# CTHT_0013680 – Elongator complex protein 1 in Chaetomium thermophilum

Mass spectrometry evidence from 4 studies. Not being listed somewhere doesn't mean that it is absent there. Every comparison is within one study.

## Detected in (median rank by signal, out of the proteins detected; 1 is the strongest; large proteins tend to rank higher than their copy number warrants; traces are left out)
- cultured cells: #1600 of 5000 (1 study)
- mycelium: #1900 of 3700 (1 study)

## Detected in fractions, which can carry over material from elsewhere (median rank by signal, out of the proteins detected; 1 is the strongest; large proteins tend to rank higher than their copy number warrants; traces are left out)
- cultured cells, high-molecular-weight SEC fractions: #480 of 3000 (1 study)

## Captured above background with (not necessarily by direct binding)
- ribosome-pellet fraction of anti-FLAG pull-downs from Chaetomium thermophilum membranes; SND3-TwinStrep/CCDC47-FLAG pull-down vs wild-type control pull-down, both in the ribosome-pellet fraction: quantified only in SND3/CCDC47 pellet (n=4)